Rhodotorula toruloides RHTO_07640 – Mitochondrial large subunit ribosomal protein L4

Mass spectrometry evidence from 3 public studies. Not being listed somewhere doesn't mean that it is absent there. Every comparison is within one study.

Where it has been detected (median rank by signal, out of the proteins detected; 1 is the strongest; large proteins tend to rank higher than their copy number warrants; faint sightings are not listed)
• cultured cells: no. 1200 of 2800 (3 studies, 1100 to 1300)

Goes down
• xylose vs glucose as sole carbon source [Rhodotorula toruloides CBS 14 cells grown in batch bioreactor cultures under nitrogen limitation]: 1.5-fold (n=3)
• 120 h stationary phase vs 48 h exponential phase [Rhodotorula toruloides cells grown on xylose in batch bioreactors]: 2.1-fold (n=3)
• 168 h late stationary phase vs 48 h exponential phase [Rhodotorula toruloides cells grown on xylose in batch bioreactors]: 1.8-fold (n=3)